**Cricetulus griseus Ribosomal protein (Rpl10a) [G3HZV0]**

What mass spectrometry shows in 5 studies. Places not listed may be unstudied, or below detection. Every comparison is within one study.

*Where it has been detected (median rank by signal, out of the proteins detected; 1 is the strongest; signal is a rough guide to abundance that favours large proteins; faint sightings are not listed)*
• CHO cells — no. 52 of 1100 (1 study)
• CHO-K1GS cells — no. 120 of 4700 (1 study)
• CHO-K1 cells — no. 410 of 4400 (3 studies, 220 to 460)

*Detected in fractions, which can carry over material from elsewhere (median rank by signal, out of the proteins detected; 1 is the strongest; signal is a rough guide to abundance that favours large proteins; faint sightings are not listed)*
• CHO cells, culture medium — no. 250 of 1400 (1 study)